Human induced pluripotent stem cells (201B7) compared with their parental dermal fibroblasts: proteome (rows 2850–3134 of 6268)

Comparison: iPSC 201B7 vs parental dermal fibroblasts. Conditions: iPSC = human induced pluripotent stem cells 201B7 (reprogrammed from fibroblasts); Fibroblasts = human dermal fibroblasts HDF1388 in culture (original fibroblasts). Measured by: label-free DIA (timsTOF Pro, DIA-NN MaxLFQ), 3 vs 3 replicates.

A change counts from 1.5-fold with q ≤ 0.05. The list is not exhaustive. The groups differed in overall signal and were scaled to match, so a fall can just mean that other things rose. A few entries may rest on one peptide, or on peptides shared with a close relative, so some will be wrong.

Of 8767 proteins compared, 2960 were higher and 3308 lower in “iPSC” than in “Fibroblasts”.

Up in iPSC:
• DNAJC17 (DnaJ homolog subfamily C member 17) — 3.2×
• MAGOHB (Protein mago nashi homolog 2) — 3.2×
• APTX (Aprataxin) — 3.2×
• WDR4 (tRNA (guanine-N(7)-)-methyltransferase non-catalytic subunit WDR4) — 3.2×
• AGMAT (Guanidino acid hydrolase, mitochondrial) — 3.2×
• EXOSC9 (Exosome complex component RRP45) — 3.1×
• FIZ1 (Flt3-interacting zinc finger protein 1) — 3.1×
• LARP1B (La-related protein 1B) — 3.1×
• CSE1L (Exportin-2) — 3.1×
• NT5DC1 (5'-nucleotidase domain-containing protein 1) — 3.1×
• ZMYM4 (Zinc finger MYM-type protein 4) — 3.1×
• EXOSC10 (Exosome complex component 10) — 3.1×
• PLRG1 (Pleiotropic regulator 1) — 3.1×
• CBX1 (Chromobox protein homolog 1) — 3.1×
• GCDH (Glutaryl-CoA dehydrogenase, mitochondrial) — 3.1×
• ATXN10 (Ataxin-10) — 3.1×
• SRSF7 (Serine/arginine-rich splicing factor 7) — 3.1×
• NLE1 (Notchless protein homolog 1) — 3.1×
• CTU1 (Cytoplasmic tRNA 2-thiolation protein 1) — 3.1×
• SMN1 (Survival motor neuron protein) — 3.1×
• AP3M2 (AP-3 complex subunit mu-2) — 3.1×
• POLR2A (DNA-directed RNA polymerase II subunit RPB1) — 3.1×
• SNRPB2 (U2 small nuclear ribonucleoprotein B'') — 3.1×
• LARP4 (La-related protein 4) — 3.1×
• RTN4IP1 (NAD(P)H oxidoreductase RTN4IP1, mitochondrial) — 3.1×
• MRM1 (rRNA methyltransferase 1, mitochondrial) — 3.1×
• TXNDC16 (Thioredoxin domain-containing protein 16) — 3.1×
• TSR3 (18S rRNA aminocarboxypropyltransferase) — 3.1×
• CTH (Cystathionine gamma-lyase) — 3.1×
• EXOSC4 (Exosome complex component RRP41) — 3.1×
• SP3 (Transcription factor Sp3) — 3.1×
• BCL7C (B-cell CLL/lymphoma 7 protein family member C) — 3.1×
• PMF1 (Polyamine-modulated factor 1) — 3.1×
• BACC1 (BPTF-associated chromatin complex component 1) — 3.1×
• CCDC86 (Coiled-coil domain-containing protein 86) — 3.1×
• CDKN2AIPNL (CDKN2AIP N-terminal-like protein) — 3.1×
• PPDPF (Pancreatic progenitor cell differentiation and proliferation factor) — 3.1×
• CSNK2B (Casein kinase II subunit beta) — 3.1×
• TRMT1 (tRNA (guanine(26)-N(2))-dimethyltransferase) — 3.1×
• DHFR (Dihydrofolate reductase) — 3.1×
• ANKRD40 (Ankyrin repeat domain-containing protein 40) — 3.1×
• L3MBTL3 (Lethal(3)malignant brain tumor-like protein 3) — 3.1×
• KMT2C (Histone-lysine N-methyltransferase 2C) — 3.1×
• ABRACL (Costars family protein ABRACL) — 3.1×
• BPTF (Nucleosome-remodeling factor subunit BPTF) — 3.1×
• C11orf98 (Uncharacterized protein C11orf98) — 3.1×
• CEP192 (Centrosomal protein of 192 kDa) — 3.1×
• U2AF1 (Splicing factor U2AF 35 kDa subunit) — 3.1×
• PSPH (Phosphoserine phosphatase) — 3.1×
• SYMPK (Symplekin) — 3.1×
• RPA1 (Replication protein A 70 kDa DNA-binding subunit) — 3.1×
• PNO1 (RNA-binding protein PNO1) — 3.1×
• DPH2 (2-(3-amino-3-carboxypropyl)histidine synthase subunit 2) — 3.1×
• SMG6 (Telomerase-binding protein EST1A) — 3.1×
• MAPK8 (Mitogen-activated protein kinase 8) — 3.1×
• CIAPIN1 (Anamorsin) — 3.1×
• RFC1 (Replication factor C subunit 1) — 3×
• METTL8 (tRNA N(3)-cytidine methyltransferase METTL8, mitochondrial) — 3×
• POLR2C (DNA-directed RNA polymerase II subunit RPB3) — 3×
• ZRANB2 (Zinc finger Ran-binding domain-containing protein 2) — 3×
• PPIG (Peptidyl-prolyl cis-trans isomerase G) — 3×
• ZNF609 (Zinc finger protein 609) — 3×
• CDK18 (Cyclin-dependent kinase 18) — 3×
• IMP3 (U3 small nucleolar ribonucleoprotein protein IMP3) — 3×
• MAP2K7 (Dual specificity mitogen-activated protein kinase kinase 7) — 3×
• CABIN1 (Calcineurin-binding protein cabin-1) — 3×
• SHTN1 (Shootin-1) — 3×
• FEM1B (Protein fem-1 homolog B) — 3×
• POLR2E (DNA-directed RNA polymerases I, II, and III subunit RPABC1) — 3×
• FUNDC1 (FUN14 domain-containing protein 1) — 3×
• CDK9 (Cyclin-dependent kinase 9) — 3×
• COA1 (Cytochrome c oxidase assembly factor 1 homolog) — 3×
• TRUB2 (Pseudouridylate synthase TRUB2, mitochondrial) — 3×
• NDC1 (Nucleoporin NDC1) — 3×
• CLN6 (Ceroid-lipofuscinosis neuronal protein 6) — 3×
• PITHD1 (PITH domain-containing protein 1) — 3×
• SMNDC1 (Survival of motor neuron-related-splicing factor 30) — 3×
• JMJD8 (JmjC domain-containing protein 8) — 3×
• TMEM134 (Transmembrane protein 134) — 3×
• CENPF (Centromere protein F) — 3×
• CACYBP (Calcyclin-binding protein) — 3×
• NADK (NAD kinase) — 3×
• SLC7A5 (Large neutral amino acids transporter small subunit 1) — 3×
• PAPOLA (Poly(A) polymerase alpha) — 3×
• NSMCE2 (E3 SUMO-protein ligase NSE2) — 3×
• PPP4R2 (Serine/threonine-protein phosphatase 4 regulatory subunit 2) — 3×
• ENAH (Protein enabled homolog) — 3×
• H1-5 (Histone H1.5) — 3×
• DHX58 (ATP-dependent RNA helicase DHX58) — 3×
• KDM3A (Lysine-specific demethylase 3A) — 3×
• ACADS (Short-chain specific acyl-CoA dehydrogenase, mitochondrial) — 3×
• BBLN (Bublin coiled-coil protein) — 3×
• TSR1 (Pre-rRNA-processing protein TSR1 homolog) — 3×
• NUDT15 (Nucleotide triphosphate diphosphatase NUDT15) — 3×
• EHMT1 (Histone-lysine N-methyltransferase EHMT1) — 3×

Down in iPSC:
• NECTIN3 (Nectin-3) — 4.2×
• HERPUD1 (Homocysteine-responsive endoplasmic reticulum-resident ubiquitin-like domain member 1 protein) — 4.2×
• FAM120A (Constitutive coactivator of PPAR-gamma-like protein 1) — 4.2×
• MCUB (Calcium uniporter regulatory subunit MCUb, mitochondrial) — 4.2×
• GPR108 (Protein GPR108) — 4.2×
• BGN (Biglycan) — 4.2×
• AKAP17A (A-kinase anchor protein 17A) — 4.2×
• PLA2R1 (Secretory phospholipase A2 receptor) — 4.2×
• TMEM87B (Transmembrane protein 87B) — 4.2×
• ETFRF1 (Electron transfer flavoprotein regulatory factor 1) — 4.1×
• NEU1 (Sialidase-1) — 4.1×
• STOML1 (Stomatin-like protein 1) — 4.1×
• TNFRSF10D (Tumor necrosis factor receptor superfamily member 10D) — 4.1×
• KIFAP3 (Kinesin-associated protein 3) — 4.1×
• ECE1 (Endothelin-converting enzyme 1) — 4.1×
• GPD1L (Glycerol-3-phosphate dehydrogenase 1-like protein) — 4.1×
• TRIM25 (E3 ubiquitin/ISG15 ligase TRIM25) — 4.1×
• PLXND1 (Plexin-D1) — 4.1×
• SMTN (Smoothelin) — 4.1×
• SASH1 (SAM and SH3 domain-containing protein 1) — 4.1×
• SLC15A4 (Solute carrier family 15 member 4) — 4.1×
• RHOB (Rho-related GTP-binding protein RhoB) — 4.1×
• TWF1 (Twinfilin-1) — 4.1×
• FKBP10 (Peptidyl-prolyl cis-trans isomerase FKBP10) — 4.1×
• SNX3 (Sorting nexin-3) — 4.1×
• RPS6KA4 (Ribosomal protein S6 kinase alpha-4) — 4.1×
• TRIM3 (Tripartite motif-containing protein 3) — 4.1×
• TMSB4X (Thymosin beta-4) — 4.1×
• AGA (N(4)-(beta-N-acetylglucosaminyl)-L-asparaginase) — 4.1×
• RAP1A (Ras-related protein Rap-1A) — 4.1×
• CYP51A1 (Lanosterol 14-alpha demethylase) — 4.1×
• STX2 (Syntaxin-2) — 4.1×
• TOR1B (Torsin-1B) — 4.1×
• HEXA (Beta-hexosaminidase subunit alpha) — 4.1×
• TBC1D2 (TBC1 domain family member 2A) — 4.1×
• KLC1 (Kinesin light chain 1) — 4.1×
• TRIM22 (E3 ubiquitin-protein ligase TRIM22) — 4.1×
• ABHD17C (Alpha/beta hydrolase domain-containing protein 17C) — 4.1×
• NTAN1 (Protein N-terminal asparagine amidohydrolase) — 4.1×
• PPFIBP1 (Liprin-beta-1) — 4.1×
• NAT1 (Arylamine N-acetyltransferase 1) — 4.1×
• DST (Dystonin) — 4.1×
• HDAC5 (Histone deacetylase 5) — 4.1×
• TGOLN2 (Trans-Golgi network integral membrane protein 2) — 4.1×
• RASSF2 (Ras association domain-containing protein 2) — 4×
• APOL2 (Apolipoprotein L2) — 4×
• C1RL (Complement C1r subcomponent-like protein) — 4×
• TBC1D24 (TBC1 domain family member 24) — 4×
• COMMD1 (COMM domain-containing protein 1) — 4×
• CCNY (Cyclin-Y) — 4×
• TANK (TRAF family member-associated NF-kappa-B activator) — 4×
• EVI5L (EVI5-like protein) — 4×
• ENTR1 (Endosome-associated-trafficking regulator 1) — 4×
• SNX2 (Sorting nexin-2) — 4×
• TAPT1 (Transmembrane anterior posterior transformation protein 1 homolog) — 4×
• RNF14 (E3 ubiquitin-protein ligase RNF14) — 4×
• UGDH (UDP-glucose 6-dehydrogenase) — 4×
• EPHX1 (Epoxide hydrolase 1) — 4×
• STX4 (Syntaxin-4) — 4×
• P3H3 (Prolyl 3-hydroxylase 3) — 4×
• CMBL (Carboxymethylenebutenolidase homolog) — 4×
• BCAR3 (Breast cancer anti-estrogen resistance protein 3) — 4×
• CRIP2 (Cysteine-rich protein 2) — 4×
• ST3GAL4 (CMP-N-acetylneuraminate-beta-galactosamide-alpha-2,3-sialyltransferase 4) — 4×
• COMMD4 (COMM domain-containing protein 4) — 4×
• IRAK1 (Interleukin-1 receptor-associated kinase 1) — 4×
• TFCP2 (Alpha-globin transcription factor CP2) — 4×
• GUK1 (Guanylate kinase) — 4×
• APOOL (MICOS complex subunit MIC27) — 4×
• STK10 (Serine/threonine-protein kinase 10) — 4×
• TRAK1 (Trafficking kinesin-binding protein 1) — 3.9×
• RIN1 (Ras and Rab interactor 1) — 3.9×
• PDZRN3 (E3 ubiquitin-protein ligase PDZRN3) — 3.9×
• TOLLIP (Toll-interacting protein) — 3.9×
• PON2 (Serum paraoxonase/arylesterase 2) — 3.9×
• SYTL2 (Synaptotagmin-like protein 2) — 3.9×
• DOCK5 (Dedicator of cytokinesis protein 5) — 3.9×
• DOK1 (Docking protein 1) — 3.9×
• SLC67A1 (Solute carrier family 67 member A1) — 3.9×
• PCYT1A (Choline-phosphate cytidylyltransferase A) — 3.9×
• ADK (Adenosine kinase) — 3.9×
• NARF (Nuclear prelamin A recognition factor) — 3.9×
• BROX (BRO1 domain-containing protein BROX) — 3.9×
• NAGK (N-acetyl-D-glucosamine kinase) — 3.9×
• CCM2 (Cerebral cavernous malformations 2 protein) — 3.9×
• FUT11 (GDP-fucose protein O-fucosyltransferase 4) — 3.9×
• ASL (Argininosuccinate lyase) — 3.9×
• CLIP1 (CAP-Gly domain-containing linker protein 1) — 3.9×
• LPCAT2 (Lysophosphatidylcholine acyltransferase 2) — 3.9×
• STRADA (STE20-related kinase adapter protein alpha) — 3.8×
• DECR1 (2,4-dienoyl-CoA reductase [(3E)-enoyl-CoA-producing], mitochondrial) — 3.8×
• ATXN7L1 (Ataxin-7-like protein 1) — 3.8×
• USP8 (Ubiquitin carboxyl-terminal hydrolase 8) — 3.8×
• ATOX1 (Copper transport protein ATOX1) — 3.8×
• NFKBIB (NF-kappa-B inhibitor beta) — 3.8×

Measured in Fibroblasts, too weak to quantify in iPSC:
• TSPAN4 (Tetraspanin-4) — 3/3 replicates
• COQ10A (Coenzyme Q-binding protein COQ10 homolog A, mitochondrial) — 3/3 replicates
• CYP4V2 (Cytochrome P450 4V2) — 3/3 replicates
• NFIA (Nuclear factor 1 A-type) — 3/3 replicates
• CILP (Cartilage intermediate layer protein 1) — 3/3 replicates
• BDKRB2 (B2 bradykinin receptor) — 3/3 replicates
• EEIG1 (Early estrogen-induced gene 1 protein) — 3/3 replicates
• PCGF5 (Polycomb group RING finger protein 5) — 3/3 replicates
• RNPEPL1 (Aminopeptidase RNPEPL1) — 3/3 replicates
• RILPL2 (RILP-like protein 2) — 3/3 replicates
• NFKBIA (NF-kappa-B inhibitor alpha) — 3/3 replicates
• XAF1 (XIAP-associated factor 1) — 3/3 replicates
• VCF1 (Protein VCF1) — 3/3 replicates
• APOL1 (Apolipoprotein L1) — 3/3 replicates
• NFATC2 (Nuclear factor of activated T-cells, cytoplasmic 2) — 3/3 replicates
• DCHS1 (Protocadherin-16) — 3/3 replicates
• EVC (EvC complex member EVC) — 3/3 replicates
• VGLL3 (Transcription cofactor vestigial-like protein 3) — 3/3 replicates
• XYLB (Xylulose kinase) — 3/3 replicates
• CSGALNACT2 (Chondroitin sulfate N-acetylgalactosaminyltransferase 2) — 3/3 replicates
• IDS (Iduronate 2-sulfatase) — 3/3 replicates
• DPF3 (Zinc finger protein DPF3) — 3/3 replicates
• MYRIP (Rab effector MyRIP) — 3/3 replicates
• ABCA12 (Glucosylceramide transporter ABCA12) — 3/3 replicates
• MFSD6 (Major facilitator superfamily domain-containing protein 6) — 3/3 replicates
• SLC30A10 (Calcium/manganese antiporter SLC30A10) — 3/3 replicates
• CBX6 (Chromobox protein homolog 6) — 3/3 replicates
• SSC5D (Soluble scavenger receptor cysteine-rich domain-containing protein SSC5D) — 3/3 replicates
• COL5A3 (Collagen alpha-3(V) chain) — 3/3 replicates
• PLAT (Tissue-type plasminogen activator) — 3/3 replicates
• LY96 (Lymphocyte antigen 96) — 3/3 replicates
• ACCS (1-aminocyclopropane-1-carboxylate synthase-like protein 1) — 3/3 replicates
• FBXL2 (F-box/LRR-repeat protein 2) — 3/3 replicates
• METRNL (Meteorin-like protein) — 3/3 replicates
• FOLH1B (Putative N-acetylated-alpha-linked acidic dipeptidase) — 3/3 replicates
• HAL (Histidine ammonia-lyase) — 3/3 replicates
• BNIPL (Bcl-2/adenovirus E1B 19 kDa-interacting protein 2-like protein) — 3/3 replicates
• IRAG1 (Inositol 1,4,5-triphosphate receptor associated 1) — 3/3 replicates
• PID1 (PTB-containing, cubilin and LRP1-interacting protein) — 3/3 replicates
• IL1R1 (Interleukin-1 receptor type 1) — 3/3 replicates
• LY6K (Lymphocyte antigen 6K) — 3/3 replicates
• PLK5 (Inactive serine/threonine-protein kinase PLK5) — 3/3 replicates
• RFX8 (DNA-binding protein RFX8) — 3/3 replicates
• ABTB1 (Ankyrin repeat and BTB/POZ domain-containing protein 1) — 3/3 replicates
• SLC35D1 (Nucleotide sugar transporter SLC35D1) — 3/3 replicates
• CSGALNACT1 (Chondroitin sulfate N-acetylgalactosaminyltransferase 1) — 3/3 replicates
• VMAC (Vimentin-type intermediate filament-associated coiled-coil protein) — 3/3 replicates
• LYNX1 (Ly-6/neurotoxin-like protein 1) — 3/3 replicates
• C1QTNF3 (Complement C1q tumor necrosis factor-related protein 3) — 3/3 replicates
• PPP1R14C (Protein phosphatase 1 regulatory subunit 14C) — 3/3 replicates
• NLRP10 (NACHT, LRR and PYD domains-containing protein 10) — 3/3 replicates
• TMEM26 (Transmembrane protein 26) — 3/3 replicates
• CYP7B1 (Cytochrome P450 7B1) — 3/3 replicates
• ZHX3 (Zinc fingers and homeoboxes protein 3) — 3/3 replicates
• S100A2 (Protein S100-A2) — 3/3 replicates
• APOBEC3H (DNA dC->dU-editing enzyme APOBEC-3H) — 3/3 replicates
• CPEB2 (Cytoplasmic polyadenylation element-binding protein 2) — 3/3 replicates
• GNMT (Glycine N-methyltransferase) — 3/3 replicates
• TEX15 (Testis-expressed protein 15) — 3/3 replicates
• FBXL14 (F-box/LRR-repeat protein 14) — 3/3 replicates
• PRMT2 (Protein arginine N-methyltransferase 2) — 3/3 replicates
• E2F3 (Transcription factor E2F3) — 3/3 replicates
• TECTA (Alpha-tectorin) — 3/3 replicates
• MEGF9 (Multiple epidermal growth factor-like domains protein 9) — 3/3 replicates
• CFAP96 (Cilia-and flagella-associated protein 96) — 3/3 replicates
• ADM (Pro-adrenomedullin) — 3/3 replicates
• OAF (Out at first protein homolog) — 3/3 replicates
• MN1 (Transcriptional activator MN1) — 3/3 replicates
• ARHGEF3 (Rho guanine nucleotide exchange factor 3) — 3/3 replicates
• PLCL1 (Inactive phospholipase C-like protein 1) — 3/3 replicates
• ANKRD26 (Ankyrin repeat domain-containing protein 26) — 3/3 replicates
• CDKN1B (Cyclin-dependent kinase inhibitor 1B) — 3/3 replicates
• GEM (GTP-binding protein GEM) — 3/3 replicates
• MAP3K8 (Mitogen-activated protein kinase kinase kinase 8) — 3/3 replicates
• PLPPR2 (Phospholipid phosphatase-related protein type 2) — 3/3 replicates
• JCHAIN (Immunoglobulin J chain) — 3/3 replicates
• VDR (Vitamin D3 receptor) — 3/3 replicates
• SMIM45 (Small integral membrane protein 45) — 3/3 replicates
• PLPPR4 (Phospholipid phosphatase-related protein type 4) — 3/3 replicates
• SH3RF3 (E3 ubiquitin-protein ligase SH3RF3) — 3/3 replicates
• CDKN2B (Cyclin-dependent kinase 4 inhibitor B) — 3/3 replicates
• CD82 (CD82 antigen) — 3/3 replicates
• VSIR (V-type immunoglobulin domain-containing suppressor of T-cell activation) — 3/3 replicates
• WSB2 (WD repeat and SOCS box-containing protein 2) — 3/3 replicates
• TMEM45A (Transmembrane protein 45A) — 3/3 replicates
• RGL4 (Ral-GDS-related protein) — 3/3 replicates
• HAPLN1 (Hyaluronan and proteoglycan link protein 1) — 3/3 replicates
• CDK20 (Cyclin-dependent kinase 20) — 3/3 replicates
• USP53 (Ubiquitin carboxyl-terminal hydrolase 53) — 3/3 replicates
• ZMAT3 (Zinc finger matrin-type protein 3) — 3/3 replicates
• ZNF436 (Zinc finger protein 436) — 3/3 replicates
• ASPG (60 kDa lysophospholipase) — 3/3 replicates
• SPHKAP (A-kinase anchor protein SPHKAP) — 3/3 replicates
• FIBIN (Fin bud initiation factor homolog) — 3/3 replicates
• CD274 (Programmed cell death 1 ligand 1) — 3/3 replicates